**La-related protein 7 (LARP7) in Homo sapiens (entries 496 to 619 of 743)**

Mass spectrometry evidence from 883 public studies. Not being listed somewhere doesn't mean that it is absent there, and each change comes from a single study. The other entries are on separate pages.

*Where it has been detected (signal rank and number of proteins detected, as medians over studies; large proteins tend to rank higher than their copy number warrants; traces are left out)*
- HBEC3-KT cells: no. 3100 of 4600 (1 study)
- NCI-H2030 cells: no. 3400 of 5600 (2 studies, 3300 to 3500)
- MelJuSo cells: no. 3200 of 5000 (2 studies, 2300 to 4100)
- soleus muscle: no. 3500 of 5800 (1 study)
- EGI-1 cells: no. 3500 of 5800 (1 study)
- keratinocytes: no. 3100 of 4600 (2 studies, 2800 to 3400)
- synovial fibroblasts: no. 3500 of 6000 (1 study)
- A549-ACE2 cells (Homo sapiens with Severe acute respiratory syndrome-related coronavirus): no. 3500 of 5700 (1 study)
- pancreatic islets: no. 3500 of 5800 (2 studies, 2900 to 4100)
- neutrophils: no. 3300 of 5000 (1 study)
- Huh7 xenograft tumor (Homo sapiens with Mus musculus): no. 3100 of 4400 (1 study)
- OV231 cells: no. 4000 of 7200 (1 study)
- craniopharyngioma: no. 3400 of 5300 (1 study)
- HUVEC-CS cells: no. 3600 of 5900 (1 study)
- stem cell-derived islets: no. 3300 of 4700 (1 study)
- right atrium: no. 3500 of 5200 (2 studies, 3200 to 3700)
- dentate gyrus: no. 3300 of 4900 (1 study)
- vertebra: no. 3600 of 5700 (1 study)
- bladder cancer cell lines: no. 3400 of 4900 (1 study)
- A549 cells (Homo sapiens with Influenza B virus): no. 3500 of 5300 (1 study)
- monocyte-derived macrophages: no. 3700 of 5800 (4 studies, 3500 to 3900)
- bone marrow mesenchymal stromal cells: no. 3700 of 5800 (1 study)
- RCC4 cells: no. 3900 of 6300 (1 study)
- microglia: no. 4200 of 7200 (1 study)
- NCI-H292 cells: no. 3800 of 6000 (1 study)
- OV81.2 cells: no. 4200 of 7200 (1 study)
- IGROV1 cells: no. 3600 of 5200 (1 study)
- PEO1 cells: no. 4000 of 6300 (1 study)
- pluripotent stem cells: no. 3800 of 5600 (1 study)
- exocrine pancreas parenchyma: no. 4000 of 5900 (1 study)
- germinal vesicle oocytes: no. 4200 of 6000 (1 study)
- skin organoid epidermis: no. 4500 of 7100 (1 study)

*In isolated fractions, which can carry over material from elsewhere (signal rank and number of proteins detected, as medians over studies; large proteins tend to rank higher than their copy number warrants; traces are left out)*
- KU812 cells, RNA-binding proteome: no. 71 of 1400 (1 study)
- HEK293 cells, polysome fractions 11-20: no. 96 of 2300 (1 study)
- RPE1 cells, chromatin: no. 510 of 4600 (1 study)
- fibroblasts, nucleus: no. 720 of 6600 (1 study)
- fibroblasts, nucleus (Homo sapiens with Murine respirovirus): no. 760 of 6600 (1 study)
- RPE1 cells, DNA-protein cross-links: no. 560 of 2200 (1 study)
- Huh7 cells, nucleus: no. 800 of 4200 (1 study)
- foreskin fibroblasts, nucleus: no. 880 of 4500 (1 study)
- HEK293F cells, nucleus: no. 960 of 5100 (1 study)
- HCT116 cells, nucleus: no. 650 of 2300 (1 study)
- Huh7 cells, cytoplasm: no. 1000 of 5700 (1 study)
- HEK293 cells, polysome fractions 9-10: no. 730 of 2900 (1 study)
- HEK293T cells, microsomes: no. 1100 of 6400 (1 study)
- HEK293 cells, chromatin: no. 1100 of 4500 (1 study)
- LS1034 cells, culture medium: no. 1400 of 5700 (1 study)
- PC-3 cells, membranes: no. 1300 of 4600 (1 study)
- engineered vascular tissue, ECM-enriched extract (guanidine): no. 2300 of 7800 (1 study)

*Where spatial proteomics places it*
- nucleus: NCI-H1568 cells, NCI-H1975 cells, U2OS cells, liver, SGBS adipocytes, SGBS preadipocytes, THP-1 cells
- nucleosol: HCC827 cells, MCF7 cells

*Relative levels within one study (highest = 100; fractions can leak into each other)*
- embryoid bodies 100, foreskin fibroblasts 82, induced pluripotent stem cells 43
- HT-29 cells 100, RKO cells 94, induced pluripotent stem cells 37
- embryoid bodies 100, foreskin fibroblasts 69, embryonic stem cells 49
- embryoid bodies 100, foreskin fibroblasts 66, embryonic stem cells 53
- EOL-1 cells 100, ML-2 cells 97, ME-1 cells 93, NB4 cells 89, down to KG-1 cells 42
- SK-N-AS cells 100, HEK293T cells 84, CAL-33 cells 61, Jurkat cells 40
- HepG2 cells 100, PH5CH hepatocytes 99, Hep3B cells 91, PLC/PRF/5 cells 80, down to HuH-6 cells 48
- K562 cells 100, Jurkat cells 76, NCI-H1975 cells 70, SK-MEL-2 cells 66, down to A431 cells 46
- Panc 10.05 cells 100, HPAC cells 79, AsPC-1 cells 60, MIA PaCa-2 cells 60, down to PANC-1 cells 47
- PH5CH-LTm cells 100, PH5CM-LTb1 cells 99, HepG2 cells 96, PH5CH cells 94, down to Huh-6 cells 46
- GIN31 cells 100, GIN8 cells 72, astrocytes 54, GIN28 cells 45

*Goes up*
- dBET6-resistant vs parental — human A1847 ovarian cancer cells — 1.6-fold (n=4)
- BT-549 triple-negative breast cancer cells vs non-tumorigenic MCF-10A cells — human BT-549 breast cancer cells vs human MCF-10A breast epithelial cells — 1.5-fold (n=9)
- embryoid bodies vs iPSCs — embryoid bodies differentiated from human hi12 iPSCs vs human hi12 induced pluripotent stem cells — 2.2-fold (n=3)
- embryoid body differentiation vs undifferentiated stem cells — embryoid bodies differentiated from human H9 embryonic stem cells vs human H9 embryonic stem cells — 2-fold (n=3)
- embryoid body differentiation vs undifferentiated stem cells — embryoid bodies differentiated from human HS980 embryonic stem cells vs human HS980 embryonic stem cells — 1.9-fold (n=3)
- invasive carcinoma vs FOXJ1-negative epithelium — laser-microdissected epithelial cells from human fallopian tube lesions and high-grade serous carcinoma — 1.6-fold (n=6)
- NDUFB10 knockout vs wild type — human HEK293T cells — 1.5-fold (n=3)
- day 7 vs day 0 of differentiation — human imBMEP-A immortalized bone marrow erythroid progenitor cells — 1.6-fold (n=8)
- induced hepatocytes vs iPSCs, both control — induced hepatocytes differentiated from human iPSCs in culture vs human induced pluripotent stem cells — 1.7-fold (n=5)
- Ngn2-induced neurons (18 days) vs hiPSCs — human hiPSC-derived Ngn2-induced neurons vs human hiPSCs — 9.8-fold (n=2)
- day 1 vs day 0 of neuronal differentiation — H9 human embryonic stem cells differentiating into induced neurons by NGN2 induction — 2.4-fold (n=2)
- day 2 vs day 0 of neuronal differentiation — H9 human embryonic stem cells differentiating into induced neurons by NGN2 induction — 3.3-fold (n=2)
- day 4 vs day 0 of neuronal differentiation — H9 human embryonic stem cells differentiating into induced neurons by NGN2 induction — 3.6-fold (n=2)
- day 6 vs day 0 of neuronal differentiation — H9 human embryonic stem cells differentiating into induced neurons by NGN2 induction — 3.4-fold (n=2); this study has 3 more such comparisons
- JC polyomavirus infection (day 21) vs mock infection — small extracellular vesicles from the supernatant of human iPSC-derived astrocytes — quantified only in JCPyV D21 (n=4)
- JC polyomavirus infection (day 28) vs mock infection — small extracellular vesicles from the supernatant of human iPSC-derived astrocytes — quantified only in JCPyV D28 (n=4)
- day 3 of neuronal differentiation vs undifferentiated iPSCs — human KOLF2.1J iPSCs differentiated into neurons in culture — 2.8-fold (n=5)
- day 7 of neuronal differentiation vs undifferentiated iPSCs — human KOLF2.1J iPSCs differentiated into neurons in culture — 2.4-fold (n=5)
- day 10 of neuronal differentiation vs undifferentiated iPSCs — human KOLF2.1J iPSCs differentiated into neurons in culture — 1.6-fold (n=5)
- day 1 vs day 0 of doxycycline-induced NGN3 differentiation — human NGN3-inducible iPSC-derived neurons (NGN3m line) differentiated in culture — 2-fold (n=3)
- day 3 vs day 0 of doxycycline-induced NGN3 differentiation — human NGN3-inducible iPSC-derived neurons (NGN3m line) differentiated in culture — 3.3-fold (n=3)
- day 5 vs day 0 of doxycycline-induced NGN3 differentiation — human NGN3-inducible iPSC-derived neurons (NGN3m line) differentiated in culture — 2.7-fold (n=3)
- differentiation day 1 (24 h) vs proliferating myoblasts (day -1) — immortalized human KM155C25 skeletal muscle satellite cells — 1.3-fold (n=3)
- hepatocellular carcinoma tumor vs adjacent non-tumor tissue — liver tissue from patients with hepatocellular carcinoma — 2.1-fold (n=124)
- lymphocyte-rich hepatocellular carcinoma vs adjacent normal tissue — formalin-fixed paraffin-embedded liver tissue from patients with hepatocellular carcinoma — 2.3-fold (n=13)
- long-term estrogen deprivation vs parental regular medium — human MCF7 breast cancer cells — 1.5-fold (n=3)
- 4 days vs 0 min of differentiation — human pluripotent stem cells differentiating into cerebral organoids — 2.2-fold (n=4)
- 8 days vs 0 min of differentiation — human pluripotent stem cells differentiating into cerebral organoids — 2.2-fold (n=4)
- TNF plus cycloheximide (24 h) vs before treatment — culture supernatant of human THP-1 cells — 1.8-fold (n=4)
- 2% DMSO vs N2B27 medium without DMSO — human naive pluripotent stem cells differentiated in 2D culture toward trophectoderm — 1.5-fold
- temozolomide for 6 days vs untreated — human U251 glioblastoma cells under continuous temozolomide treatment — 1.5-fold (n=5)

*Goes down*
- osteogenic induction for 14 days vs growth medium (day 0), control shRNA cells — human ASC/TERT1 adipose-derived mesenchymal stem cells carrying a control shRNA vector — 1.5-fold (n=3)
- Barrett's esophagus vs normal esophagus — esophageal biopsies from humans — 3.1-fold (n=5)
- 14 days on 2D polystyrene vs day 0 — CD34-positive hematopoietic stem cells from mobilized peripheral blood of healthy donors, expanded in vitro — 1.6-fold (n=4)
- 14 days on 3D PDMS scaffolds vs day 0 — CD34-positive hematopoietic stem cells from mobilized peripheral blood of healthy donors, expanded in vitro — 1.7-fold (n=4)
- day 7 of neuronal induction vs undifferentiated iPSCs — human iPSC-derived cells carrying doxycycline-inducible NGN2, cultured feeder-free — 1.8-fold (n=3)
- day 14 of neuronal induction vs undifferentiated iPSCs — human iPSC-derived cells carrying doxycycline-inducible NGN2, cultured feeder-free — 2.2-fold (n=3)
- day 4 of differentiation vs day 0 iPSCs — human Ff-I01 iPSCs differentiated into hepatocyte-like cells in 2D culture — 2-fold (n=2)
- day 7 of differentiation vs day 0 iPSCs — human Ff-I01 iPSCs differentiated into hepatocyte-like cells in 2D culture — 2.3-fold (n=3)
- day 9 of differentiation vs day 0 iPSCs — human Ff-I01 iPSCs differentiated into hepatocyte-like cells in 2D culture — 2-fold (n=3)
- palbociclib (7 days) vs DMSO, in serum-containing medium — human MDA-MB-231 breast cancer cells — 1.5-fold (n=2)
- palbociclib (7 days) vs DMSO, serum-free medium for the last 24 h — human MDA-MB-231 breast cancer cells — 1.5-fold (n=3)
- IGF1 supplementation vs none, day 5 of differentiation — primary human myotubes differentiated in culture from skeletal muscle myoblasts in serum-free medium — 1.6-fold (n=4)
- PC3 prostate cancer cells vs benign RWPE-1 cells, both in MEM — human PC3 prostate cancer cells vs human RWPE-1 benign prostate epithelial cells — 2.1-fold (n=3)
- day 18 vs day 0 of neuronal induction, 2D culture — human ReNcell neural stem cells differentiated into neurons — 1.6-fold (n=2)
- retinoic acid in 10% FBS for 6 days vs undifferentiated — human SH-SY5Y neuroblastoma cells — 1.9-fold (n=3)
- retinoic acid then retinoic acid plus TPA in 10% FBS for 6 days vs undifferentiated — human SH-SY5Y neuroblastoma cells — 1.8-fold (n=3)
- MZ1-resistant vs parental — human SUM159 breast cancer cells — 2.7-fold (n=4)
- etoposide-resistant WERI-ETOR vs parental WERI-RB1 — human WERI-RB1 retinoblastoma cells — 1.6-fold (n=5)
- aging vs control — human WI-38 fibroblast cells — 1.5-fold

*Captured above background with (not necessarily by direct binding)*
- NCAP-GFP-His pull-down vs GFP-His alone, both after 100 µM arsenite for 1 h — anti-His pull-downs from human A549 lung carcinoma cells transfected with GFP-His-tagged constructs — 4.9-fold (n=3)
- BirA*-TLK2 pull-down vs BirA* alone — streptavidin pull-downs of biotinylated proteins from human AD-293 cells transiently expressing BirA* fusions, grown with biotin — 2.5-fold (n=9)
- BirA*-METTL16 (N-terminal) pull-down vs NLS-BirA* — streptavidin BioID pull-downs from human HEK293 T-REx Flp-In cells — 11-fold (n=3)
- SRBD1-HA pull-down vs parental cells without HA tag — anti-HA pull-downs from formaldehyde-crosslinked human HAP1 cells — 2.1-fold (n=4)
- base-edited endogenous p53-BirA* fusion vs uncut T2A-BirA* cells (no guide RNA) — streptavidin pull-downs from human HCT116 cells — 2.1-fold (n=3)
- RPS3A-GFP pull-down vs untagged control — anti-GFP pull-downs from human HCT116 cells — 3-fold (n=3)
- ZCCHC4-GFP pull-down vs GFP alone — anti-GFP pull-downs from human HEK293 cells expressing ZCCHC4-GFP vs anti-GFP pull-downs from human HEK293 cells expressing GFP — 5.9-fold (n=6)
- wild-type FUBI-eS30-StHA pull-down vs HASt-GFP pull-down — StrepTactin pull-downs from human HEK293 Flp-In T-REx cells — quantified only in FUBI-eS30 WT (n=3)
- full-length RNPS1-TurboID vs NLS-TurboID control — streptavidin pull-downs of biotinylated proteins from human HEK293 Flp-In T-REx cells expressing FLAG-TurboID constructs — 5.8-fold (n=4)
- RNPS1 C-terminal deletion-TurboID vs NLS-TurboID control — streptavidin pull-downs of biotinylated proteins from human HEK293 Flp-In T-REx cells expressing FLAG-TurboID constructs — 3.5-fold (n=4)
- full-length RNPS1-UltraID vs NLS-UltraID control — streptavidin pull-downs of biotinylated proteins from human HEK293 Flp-In T-REx cells expressing Myc-UltraID constructs — quantified only in RNPS1 full-length (n=4)
- EHMT2-BirA*Flag pull-down vs BirA*Flag alone — streptavidin pull-downs from human HEK293 cells — 6.1-fold (n=3)